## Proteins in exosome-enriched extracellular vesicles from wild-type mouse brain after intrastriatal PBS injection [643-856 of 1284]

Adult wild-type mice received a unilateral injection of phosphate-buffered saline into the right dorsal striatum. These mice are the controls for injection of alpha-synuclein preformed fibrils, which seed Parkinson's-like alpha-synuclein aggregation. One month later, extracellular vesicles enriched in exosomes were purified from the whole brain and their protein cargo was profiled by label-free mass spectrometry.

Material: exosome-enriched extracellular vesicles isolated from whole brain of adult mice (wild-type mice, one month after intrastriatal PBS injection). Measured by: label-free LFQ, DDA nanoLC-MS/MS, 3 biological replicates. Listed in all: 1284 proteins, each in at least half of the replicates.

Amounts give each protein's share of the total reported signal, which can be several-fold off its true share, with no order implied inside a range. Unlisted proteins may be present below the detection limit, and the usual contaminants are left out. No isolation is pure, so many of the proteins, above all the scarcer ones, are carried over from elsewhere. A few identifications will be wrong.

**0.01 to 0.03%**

| gene name | accession | annotated in |
| --- | --- | --- |
| Acot13 | Q9CQR4 | cytoplasm and cytosol |
| Actr1b | Q8R5C5 | cytoplasm and cytoskeleton |
| Actr2 | P61161 | cytoplasm and cytoskeleton |
| Actr3 | Q99JY9 | cytoplasm and cytoskeleton |
| Acyp1 | P56376 |  |
| Adam11 | Q9R1V4 | presynaptic cell membrane and perikaryon |
| Adgrl1 | Q80TR1 | cell membrane and cell projection |
| Adh5 | P28474 | cytoplasm |
| Ahcy | P50247 | cytoplasm and melanosome |
| Aifm1 | Q9Z0X1 | mitochondrion and cytoplasm |
| Akap5 | D3YVF0 | postsynaptic recycling endosome membrane and cell projection |
| Akr1a1 | Q9JII6 | cytoplasm and cytosol |
| Aldh1l1 | Q8R0Y6 | cytoplasm and cytosol |
| Ankh | Q9JHZ2 | cell membrane |
| Anp32a/Anp32c | O35381 | nucleus and cytoplasm |
| Anxa4 | P97429 | zymogen granule membrane |
| Arl6ip1 | Q9JKW0 | endomembrane system and endoplasmic reticulum |
| Arpc2 | Q9CVB6 | cytoplasm and cytoskeleton |
| Asah1 | Q9WV54 | lysosome and secreted |
| Astn1 | Q61137 | cell membrane and perikaryon |
| Atp5pd | Q9DCX2 | mitochondrion |
| Bcat1 | P24288 | cytoplasm |
| Blmh | Q8R016 | cytoplasm and cytoplasmic granule |
| Bpnt2 | Q80V26 | Golgi |
| C1qb | P14106 | secreted and cell surface |
| Cacna1e | Q61290 | membrane |
| Cacng8 | Q8VHW2 | cell membrane and postsynaptic density membrane |
| Cadps | Q80TJ1 | synapse and cytoplasmic vesicle |
| Calb1 | P12658 |  |
| Camk2g | Q923T9 | sarcoplasmic reticulum membrane |
| Cand1 | Q6ZQ38 | cytoplasm and nucleus |
| Cap1 | P40124 | cell membrane |
| Cap2 | Q9CYT6 | cell membrane |
| Capza2 | P47754 |  |
| Capzb | P47757 | cytoplasm and cytoskeleton |
| Cct4 | P80315 | cytoplasm and melanosome |
| Cct6a | P80317 | cytoplasm |
| Cct7 | P80313 | cytoplasm |
| Cct8 | P42932 | cytoplasm and cytoskeleton |
| Cd34 | Q64314 | membrane |
| Cdh2 | P15116 | cell membrane and sarcolemma |
| Cds1 | P98191 | endoplasmic reticulum |
| Cldnd1 | Q9CQX5 | cell junction and tight junction |
| Clec2l | P0C7M9 | membrane |
| Cmpk1 | Q9DBP5 | nucleus and cytoplasm |
| Cntn2 | Q61330 | cell membrane |
| Coro1a | O89053 | cytoplasm and cytoskeleton |
| Cplx2 | P84086 | cytoplasm and cytosol |
| Cpne2 | P59108 | cytoplasm and nucleus |
| Cpt1c | Q8BGD5 | synapse and cell projection |
| Cr1l | Q64735 | membrane |
| Cryab | P23927 | cytoplasm and cytosol |
| Csnk2a1 | Q60737 | nucleus |
| Cyrib | Q921M7 | membrane and mitochondrion |
| Dld | O08749 | mitochondrion and nucleus |
| Dnajc3 | Q91YW3 | endoplasmic reticulum |
| Dnm1l | Q8K1M6 | cytoplasm and cytosol |
| Dnm3 | Q8BZ98 | cytoplasm and cytoskeleton |
| Dpm1 | O70152 | endoplasmic reticulum |
| Dpysl4 | O35098 | cytoplasm |
| Dpysl5 | Q9EQF6 | cytoplasm |
| Dync1h1 | Q9JHU4 | cytoplasm and cytoskeleton |
| Eef1g | Q9D8N0 |  |
| Emc7 | Q9EP72 | endoplasmic reticulum |
| Emc8 | O70378 | endoplasmic reticulum |
| Epb41l1 | Q9Z2H5 | cytoplasm and cytoskeleton |
| Ermp1 | Q3UVK0 | endoplasmic reticulum |
| Ero1a | Q8R180 | endoplasmic reticulum and Golgi |
| Esd | Q9R0P3 | cytoplasm and cytoplasmic vesicle |
| Fam234b | Q8BYI8 | membrane and Golgi |
| Fh | P97807 | mitochondrion and cytoplasm |
| Ftl1 | P29391 | cytoplasm and cytoplasmic vesicle |
| Fxyd1 | Q9Z239 | cell membrane and sarcolemma |
| Gad2 | P48320 | cytoplasm and cytosol |
| Gatd3 | Q9D172 | mitochondrion |
| Gna13 | P27601 | membrane and melanosome |
| Gnai3 | Q9DC51 | cytoplasm and cell membrane |
| Gnal | Q8CGK7 | cell membrane |
| Gnb4 | P29387 |  |
| Gng3 | P63216 | cell membrane |
| Gpaa1 | Q9WTK3 | endoplasmic reticulum |
| Gphn | Q8BUV3 | postsynaptic cell membrane and cell membrane |
| Gpr158 | Q8C419 | cell membrane and postsynaptic cell membrane |
| Gpr37 | Q9QY42 | cell projection and dendrite |
| Gria4 | Q9Z2W8 | cell membrane and postsynaptic cell membrane |
| Grm2 | Q14BI2 | cell membrane and synapse |
| Grm7 | Q68ED2 | cell membrane |
| Gsta4 | P24472 | cytoplasm |
| H4c1 | P62806 | nucleus and chromosome |
| Hapln4 | Q80WM4 | secreted and extracellular space |
| Hdac11 | Q91WA3 | nucleus |
| Hint3 | Q9CPS6 | cytoplasm and nucleus |
| Hsd11b1 | P50172 | endoplasmic reticulum |
| Hsd17b4 | P51660 | peroxisome |
| Hspa12a | Q8K0U4 | cytoplasm and nucleus |
| Idh3g | P70404 | mitochondrion |
| Iglon5 | Q8HW98 | secreted |
| Immt | Q8CAQ8 | mitochondrion |
| Itgav | P43406 | cell membrane and cell junction |
| Itgb1 | P09055 | cell membrane and cell projection |
| Itpr1 | P11881 | endoplasmic reticulum and cytoplasmic vesicle |
| Jam3 | Q9D8B7 | cell membrane and cell junction |
| Kcnma1 | Q08460 | cell membrane |
| Kras | P32883 | cell membrane and endomembrane system |
| Lap3 | Q9CPY7 | cytoplasm |
| Lin7a | Q8JZS0 | cell membrane and basolateral cell membrane |
| Lingo1 | Q9D1T0 | cell membrane |
| Lman2l | P59481 | endoplasmic reticulum and Golgi |
| Mal | O09198 | membrane and cell membrane |
| Map1a | Q9QYR6 | cytoplasm and cytoskeleton |
| Map2 | P20357 | cytoplasm and cytoskeleton |
| Map2k1 | P31938 | cytoplasm and cytoskeleton |
| Mapre3 | Q6PER3 | cytoplasm and cytoskeleton |
| Mesd | Q9ERE7 | endoplasmic reticulum |
| Mpp2 | Q9WV34 | cell projection and dendrite |
| Nat14 | Q8BVG8 | membrane |
| Ncdn | Q9Z0E0 | cytoplasm and cytosol |
| Nckap1 | P28660 | cell membrane and cell projection |
| Ncln | Q8VCM8 | endoplasmic reticulum |
| Ncs1 | Q8BNY6 | Golgi and postsynaptic density |
| Ndufa12 | Q7TMF3 | mitochondrion |
| Ndufa2 | Q9CQ75 | mitochondrion |
| Ndufb4 | Q9CQC7 | mitochondrion |
| Ndufs1 | Q91VD9 | mitochondrion |
| Ndufs2 | Q91WD5 | mitochondrion |
| Ndufs3 | Q9DCT2 | mitochondrion |
| Nlgn2 | Q69ZK9 | cell membrane and postsynaptic cell membrane |
| Nlgn3 | Q8BYM5 | cell membrane and synapse |
| Nme2 | Q01768 | cytoplasm and cell projection |
| Nomo1 | Q6GQT9 | endoplasmic reticulum |
| Nrxn2 | E9Q7X7 | presynaptic cell membrane |
| Nsdhl | Q9R1J0 | endoplasmic reticulum and lipid droplet |
| Ntrk2 | P15209 | cell membrane and endosome membrane |
| Olfm1 | O88998 | secreted and synapse |
| Opa1 | P58281 | mitochondrion |
| Oxct1 | Q9D0K2 | mitochondrion |
| Pals2 | Q9JLB0 | membrane |
| Pcbp1 | P60335 | nucleus and cytoplasm |
| Pde2a | Q922S4 | cytoplasm and mitochondrion |
| Pdxp | P60487 | cytoplasm and cytosol |
| Pea15 | Q62048 | cytoplasm |
| Pfkl | P12382 | cytoplasm |
| Pgap1 | Q3UUQ7 | endoplasmic reticulum |
| Phpt1 | Q9DAK9 | cytoplasm |
| Phyhip | Q8K0S0 |  |
| Pigk | Q9CXY9 | endoplasmic reticulum |
| Pip4k2a | O70172 | cell membrane and nucleus |
| Pip4k2b | Q80XI4 | endoplasmic reticulum and cell membrane |
| Pitpnb | P53811 | Golgi and endoplasmic reticulum |
| Plscr3 | Q9JIZ9 | mitochondrion and nucleus |
| Plxna1 | P70206 | cell membrane |
| Plxna4 | Q80UG2 | cell membrane |
| Ppa1 | Q9D819 | cytoplasm |
| Ppid | Q9CR16 | cytoplasm and nucleus |
| Ppp2ca | P63330 | cytoplasm and nucleus |
| Ppp2r2a | Q6P1F6 |  |
| Ppt1 | O88531 | lysosome and secreted |
| Psat1 | Q99K85 |  |
| Psd3 | Q2PFD7 | cell membrane and cell projection |
| Psma1 | Q9R1P4 | cytoplasm and nucleus |
| Psma2 | P49722 | cytoplasm and nucleus |
| Psma3 | O70435 | cytoplasm and nucleus |
| Psma4 | Q9R1P0 | cytoplasm and nucleus |
| Psma7 | Q9Z2U0 | cytoplasm and nucleus |
| Psmb1 | O09061 | cytoplasm and nucleus |
| Psmb2 | Q9R1P3 | cytoplasm and nucleus |
| Psmb3 | Q9R1P1 | cytoplasm and nucleus |
| Psmb4 | P99026 | cytoplasm and nucleus |
| Psmb5 | O55234 | cytoplasm and nucleus |
| Ptgfrn | Q9WV91 | endoplasmic reticulum and Golgi |
| Ptprn2 | P80560 | cytoplasmic vesicle and secretory vesicle membrane |
| Ptprs | B0V2N1 | cell membrane and cell projection |
| Pura | P42669 | nucleus |
| Pygm | Q9WUB3 |  |
| Rab5c | P35278 | cell membrane and early endosome membrane |
| Rap1gds1 | E9Q912 | cytoplasm and cytosol |
| Rcn1 | Q05186 | endoplasmic reticulum |
| Rph3a | P47708 | cytoplasmic vesicle and secretory vesicle |
| S1pr1 | O08530 | cell membrane and endosome |
| Sdcbp | O08992 | cell junction and focal adhesion |
| Sdhb | Q9CQA3 | mitochondrion |
| Sec11a | Q9R0P6 | endoplasmic reticulum |
| Sec61a2 | Q9JLR1 | endoplasmic reticulum |
| Septin6 | Q9R1T4 | cytoplasm and cytoskeleton |
| Septin8 | Q8CHH9 | cytoplasm and cytoskeleton |
| Serpinb1a | Q9D154 | secreted and cytoplasm |
| Set | Q9EQU5 | cytoplasm and cytosol |
| Sez6l | Q6P1D5 | cell membrane and endoplasmic reticulum |
| Sigmar1 | O55242 | nucleus and cytoplasmic vesicle |
| Slc12a2 | P55012 | basolateral cell membrane |
| Slc16a1 | P53986 | cell membrane and basolateral cell membrane |
| Slc22a23 | Q3UHH2 | membrane |
| Slc6a3 | Q61327 | cell membrane and cell projection |
| Sparcl1 | P70663 | secreted and extracellular space |
| Spcs3 | Q6ZWQ7 | endoplasmic reticulum |
| St13 | Q99L47 | cytoplasm |
| Stip1 | Q60864 | cytoplasm and nucleus |
| Stxbp5l | Q5DQR4 | cytoplasm and cell membrane |
| Sucla2 | Q9Z2I9 | mitochondrion |
| Suclg1 | Q9WUM5 | mitochondrion |
| Syt3 | O35681 | cell membrane and cytoplasmic vesicle |
| Syt6 | Q9R0N8 | cytoplasmic vesicle and secretory vesicle |
| Tagln3 | Q9R1Q8 |  |
| Tapt1 | Q4VBD2 | cytoplasm and cytoskeleton |
| Tm9sf4 | Q8BH24 | membrane and Golgi |
| Tmed5 | Q9CXE7 | endoplasmic reticulum and Golgi |
| Tmem163 | Q8C996 | cytoplasmic vesicle and secretory vesicle |
| Tmem33 | Q9CR67 | endoplasmic reticulum and melanosome |
| Tmem43 | Q9DBS1 | endoplasmic reticulum and nucleus |
| Tomm40 | Q9QYA2 | mitochondrion |
| Tppp3 | Q9CRB6 | cytoplasm and cytoskeleton |
| Tspan9 | Q8BJU2 | membrane |
| Tusc3 | Q8BTV1 | endoplasmic reticulum |
| Vgf | Q0VGU4 | secreted and cytoplasmic vesicle |